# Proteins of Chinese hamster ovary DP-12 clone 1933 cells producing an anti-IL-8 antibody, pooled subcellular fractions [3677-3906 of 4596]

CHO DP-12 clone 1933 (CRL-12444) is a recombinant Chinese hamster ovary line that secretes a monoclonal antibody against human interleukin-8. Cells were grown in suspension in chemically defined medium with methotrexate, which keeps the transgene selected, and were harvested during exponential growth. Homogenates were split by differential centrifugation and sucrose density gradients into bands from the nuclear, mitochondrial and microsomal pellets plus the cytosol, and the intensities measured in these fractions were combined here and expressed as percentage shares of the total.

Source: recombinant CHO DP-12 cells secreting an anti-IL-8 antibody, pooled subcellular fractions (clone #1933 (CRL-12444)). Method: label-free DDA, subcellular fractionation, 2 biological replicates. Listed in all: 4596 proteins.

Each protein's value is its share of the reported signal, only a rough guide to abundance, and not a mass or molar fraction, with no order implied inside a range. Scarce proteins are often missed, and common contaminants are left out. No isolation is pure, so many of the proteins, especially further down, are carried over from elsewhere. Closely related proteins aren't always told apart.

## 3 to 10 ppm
Multivesicular body subunit 12A (H671_1g2651); Kinetochore protein NDC80-like (H671_2g6631); Pyrroline-5-carboxylate reductase 1 (H671_7g18352); BolA-like protein 3 (H671_8g19565); WD repeat-containing protein 37 (I79_000032); U2-associated protein SR140 (I79_000765); Sodium/hydrogen exchanger (I79_000768); U3 small nucleolar RNA-associated protein 6-like (I79_001052); Sorting nexin-19 (I79_001106); ATP-binding cassette sub-family A member 1 (I79_001140); Replication factor C subunit 5 (I79_001208); Chromodomain-helicase-DNA-binding protein 4 (I79_001396); Cytochrome c oxidase subunit 7A-related protein, mitochondrial (I79_001562); S1 RNA-binding domain-containing protein 1 (I79_001590).
Glycerol-3-phosphate dehydrogenase (I79_001612); COX assembly mitochondrial protein-like (I79_001629); Ribonuclease P protein subunit p38 (I79_001818); Signal-induced proliferation-associated 1-like protein 2 (I79_002285); Casein kinase I isoform delta (I79_002430); Transmembrane protein 214 (I79_002562); Protein KIAA1219 (I79_002647); Macrosialin (I79_002745); Peroxisomal membrane protein PEX16 (I79_002858); Protein O-linked-mannose beta-1,2-N-acetylglucosaminyltransferase 1 (I79_002942); Phosphoinositide 3-kinase regulatory subunit 4 (I79_003249); Coiled-coil domain-containing protein 80 (I79_003529); Calcium-independent phospholipase A2-gamma (I79_003702); RNA polymerase II-associated protein 1 (I79_003819).
CLIP-associating protein 1 (I79_003860); Protein SET (I79_003949); Metal transporter CNNM4 (I79_004096); Anaphase-promoting complex subunit 5 (I79_004289); Histone-lysine N-methyltransferase (I79_004581); Chloride channel protein (I79_004739); Uncharacterized protein KIAA0528 (I79_004754); Syntaxin-binding protein 5 (I79_004930); FAST kinase domain-containing protein 5 (I79_005034); Putative ATP-dependent RNA helicase DDX49 (I79_005084); Solute carrier family 35 member E1 (I79_005169); 3-oxoacyl-[acyl-carrier-protein] synthase, mitochondrial (I79_005216); WD repeat-containing protein 89 (I79_005350); tRNA (Uracil-5-)-methyltransferase-like (I79_005747).
Cytoplasmic dynein 1 light intermediate chain 2 (I79_005807); Disks large-associated protein 5 (I79_006241); Receptor-type tyrosine-protein phosphatase gamma (I79_006349); DNA ligase 1 (I79_006356); Vacuolar fusion protein MON1-like A (I79_006635); Nucleoporin p58/p45 (I79_006780); F-actin-capping protein subunit alpha-2 (I79_007064); non-specific serine/threonine protein kinase (I79_007612); Spermatogenesis-associated protein 20 (I79_007773); N-acetylglucosamine-1-phosphotransferase subunit gamma (I79_007921); Desmoplakin (I79_008473); Transmembrane 9 superfamily member (I79_008541); HCLS1-binding protein 3 (I79_008572); Minor histocompatibility antigen H13 (I79_008888).
Ubiquitin-like protein 7 (I79_008960); Microprocessor complex subunit DGCR8 (I79_009041); FAD-dependent oxidoreductase domain-containing protein 1 (I79_009352); ADP-ribosylation factor-related protein 1 (I79_009893); Golgin subfamily A member 7 (I79_010105); THO complex subunit 7-like (I79_010544); Histone-lysine N-methyltransferase (I79_010591); Vang-like protein (I79_010796); Transforming acidic coiled-coil-containing protein 3 (I79_011096); Macrophage erythroblast attacher (I79_011103); WD repeat-containing protein 36 (I79_011227); ESF1-like (I79_011386); Glutathione S-transferase kappa 1 (I79_011413); Metallo-beta-lactamase domain-containing protein 2 (I79_011457).
Phosphoinositide phospholipase C (I79_011614); Acyl-CoA-binding domain-containing protein 4 (I79_011615); Beclin-1 (I79_011735); Platelet glycoprotein 4 (I79_011940); Chromodomain-helicase-DNA-binding protein 1 (I79_012438); Cadherin-9 (I79_012458); E3 ubiquitin-protein ligase RNF181 (I79_012874); Myosin light chain 6B (I79_013502); Nucleoporin SEH1 (I79_013906); Sodium-and chloride-dependent creatine transporter 1 (I79_013973); UPF0363 protein C7orf20-like (I79_014664); Protein unc-84-like A (I79_014665); Prostaglandin E synthase 2 (I79_014770); Hyccin (I79_015114).
R3H domain-containing protein 2 (I79_015186); Glycosylphosphatidylinositol anchor attachment 1 protein (I79_015368); Tensin-3 (I79_015889); Histone deacetylase (I79_016179); Zinc finger CCCH domain-containing protein 4 (I79_017042); Tetratricopeptide repeat protein 5 (I79_017317); Protein TSSC1 (I79_017926); Ditrans,polycis-polyprenyl diphosphate synthase ((2E,6E)-farnesyl diphosphate specific) (I79_017934); V-type proton ATPase subunit C (I79_018045); RNA polymerase II subunit A C-terminal domain phosphatase SSU72 (I79_018214); Gamma-aminobutyric acid receptor-associated protein-like 2 (I79_018418); DNA topoisomerase 2 (I79_018788); Kinesin-like protein (I79_019379); DnaJ-like subfamily C member 16 (I79_020090).
Surfeit locus protein 4 (I79_020326); COMM domain-containing protein 2 (I79_020491); Nucleolar protein 6 (I79_020621); Glutamate-rich WD repeat-containing protein 1 (I79_020929); Phosphoinositide phospholipase C (I79_021389); Protein C16orf88-like (I79_021510); Telomere-associated protein RIF1 (I79_021848); Ribosyldihydronicotinamide dehydrogenase [quinone] (I79_022110); General transcription factor 3C polypeptide 4 (I79_022575); Putative ATP-dependent RNA helicase DDX31 (I79_022576); Glyceraldehyde-3-phosphate dehydrogenase (I79_023416); Kinesin-like protein KIF1B (I79_023447); WD repeat and FYVE domain-containing protein 1 (I79_023782); Collagen alpha-2(V) chain (I79_024376).
Platelet-derived growth factor receptor alpha (I79_024441); Sialidase-3 (I79_025626); A-Raf proto-oncogene serine/threonine-protein kinase (I79_025743); Selenocysteine lyase (I79_026058); Squalene monooxygenase (I79_026060); Mitochondrial genome maintenance exonuclease 1 (MGME1).

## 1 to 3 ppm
Ubiquinone biosynthesis protein COQ4 homolog, mitochondrial (COQ4); CCR4-NOT transcription complex subunit 7 (H671_1g2546); Ras-related protein Rab-3D (H671_4g12118); Pyridoxine-5-phosphate oxidase (H671_7g18762); Mitotic spindle assembly checkpoint protein MAD2A (H671_8g19649); Malonyl-CoA decarboxylase, mitochondrial (I79_000281); Quinone oxidoreductase-like protein 1 (I79_000835); ADP-ribosylation factor-binding protein GGA3 (I79_000929); Peptide chain release factor 1-like, mitochondrial (I79_001176); F-box only protein 21 (I79_001203); Cell division cycle-associated protein 2 (I79_001534); Regulator of nonsense transcripts 2 (I79_001788); FERM domain-containing protein 4A (I79_001808); GPI-anchor transamidase (I79_001837); Disks large-like 5 (I79_002197); Protein odr-4-like (I79_002243); UPF0451 protein C17orf61-like (I79_002760); Protein-tyrosine phosphatase mitochondrial 1 (I79_002891); F-box only protein 3 (I79_003029); GRIP and coiled-coil domain-containing protein 1 (I79_003111); Alpha-1,6-mannosylglycoprotein 6-beta-N-acetylglucosaminyltransferase A (I79_003217); Methyltransferase-like protein 13 (I79_003269); S phase cyclin A-associated protein in the endoplasmic reticulum (I79_003586); Tyrosine-protein kinase-protein kinase SgK269 (I79_003595); ADP-ribosylation factor-like protein 10 (I79_003921); GRAM domain-containing protein 3 (I79_003936).
TM2 domain-containing protein 2 (I79_004036); Pleckstrin-likey domain-containing family B member 2 (I79_004110); DNA-directed RNA polymerase III subunit RPC3 (I79_004488); Envelope glycoprotein (I79_004666); Inverted formin-2 (I79_004707); Metalloproteinase inhibitor 2 (I79_004761); CDP-diacylglycerol--glycerol-3-phosphate 3-phosphatidyltransferase, mitochondrial (I79_004766); Zinc finger C3H1 domain-containing protein (I79_005269); Methionine-R-sulfoxide reductase B2, mitochondrial (I79_005508); MAP kinase-activated protein kinase 3 (I79_006611); Phosphorylated CTD-interacting factor 1 (I79_006814); Periodic tryptophan protein 2-like (I79_006855); Protein archease (I79_006899); BSD domain-containing protein 1 (I79_006902); T-cell activation inhibitor, mitochondrial isoform X2 (I79_006932); 1-acylglycerol-3-phosphate O-acyltransferase ABHD5 (I79_006938); Zinc transporter ZIP6 (I79_007114); RUN and FYVE domain-containing protein 2 (I79_007345); Transcriptional repressor p66-beta (I79_008053); Chromatin assembly factor 1 subunit A (I79_008169); RNA polymerase II subunit A C-terminal domain phosphatase (I79_008270); Serine/threonine-protein kinase N1 (I79_008389); Uncharacterized protein C1orf109-like (I79_008783); Alpha-L-iduronidase (I79_008932); Tetratricopeptide repeat protein 27 (I79_009102); Lariat debranching enzyme (I79_009124).
RNA pseudouridylate synthase domain-containing protein 4 (I79_009355); Sphingomyelin phosphodiesterase 4 (I79_009527); Interferon-stimulated 20 kDa exonuclease-like 2 (I79_009592); Pre-mRNA-splicing regulator WTAP (I79_009781); Serine/threonine-protein kinase VRK1 (I79_010038); Putative methyltransferase NSUN6 (I79_010161); Plakophilin-4 (I79_010190); Myotubularin-related protein 12 (I79_010532); Afadin (I79_011045); Transmembrane and coiled-coil domain-containing protein C6orf129-like (I79_011166); Protein SLC7A6OS (I79_011336); Interferon-induced 35 kDa protein-like (I79_011746); StAR-related lipid transfer protein 13 (I79_011829); Phosphatidylinositol-4-phosphate 3-kinase C2 domain-containing alpha polypeptide (I79_011924); COMM domain-containing protein 10 (I79_012495); Flavin-containing monooxygenase (I79_012594); Splicing factor Cactin (I79_013837); Ankyrin-3 (I79_014999); Cullin-associated NEDD8-dissociated protein 2 (I79_015012); Charged multivesicular body protein 1b-2 (I79_015259); LIM domain-containing protein 1 (I79_015439); Methylglutaconyl-CoA hydratase, mitochondrial (I79_016055); Ribosomal protein S6 kinase (I79_016197); UPF0681 protein KIAA1033 (I79_016548); Cell cycle regulator Mat89Bb-like (I79_017015); Nuclear valosin-containing protein-like (I79_017020).
Mitochondrial import receptor subunit TOM6-like (I79_017054); Phosphodiesterase (I79_017512); Phosphofurin acidic cluster sorting protein 1 (I79_017593); Fos-related antigen 1 (I79_017603); Acidic fibroblast growth factor intracellular-binding protein (I79_017605); Coiled-coil domain-containing protein 21 (I79_017942); Ribosomal protein S6 kinase (I79_018169); Serine/threonine-protein kinase N2 (I79_018232); Kinesin-like protein (I79_018372); Steroid receptor RNA activator 1 (I79_018629); Integrator complex subunit 7 (I79_018796); Proline/serine-rich coiled-coil protein 1 (I79_019397); DCN1-like protein (I79_019470); SH2B adapter protein 1 (I79_019516); RIKEN cDNA 1810037I17 gene (I79_020014); L-2-hydroxyglutarate dehydrogenase, mitochondrial (I79_020159); Coiled-coil domain-containing protein 97 (I79_020427); Huntingtin-interacting protein 1-related protein (I79_021194); Armadillo repeat-containing X-linked protein 3 (I79_021572); Tripartite motif-containing protein 3 (I79_021733); Putative tRNA pseudouridine synthase 1 (I79_022238); Spindlin-1 (I79_022407); CWF19-like protein 2 (I79_022539); Ubiquinone biosynthesis protein COQ7-like (I79_022690); Leucine-rich repeat-containing protein 8A (I79_023071); Cleavage and polyadenylation specificity factor subunit 3 (I79_023270).
Sec1 family domain-containing protein 2 (I79_023288); Elongation factor 2 kinase (I79_023295); Zinc finger protein-like 1 (I79_023851); PITSLRE serine/threonine-protein kinase CDC2L1 (I79_024191); Protein prune-like 2 (I79_024283); Phospholipid-transporting ATPase IF (I79_025016); BET1-like protein (I79_025077); Inositol polyphosphate 1-phosphatase (I79_025102).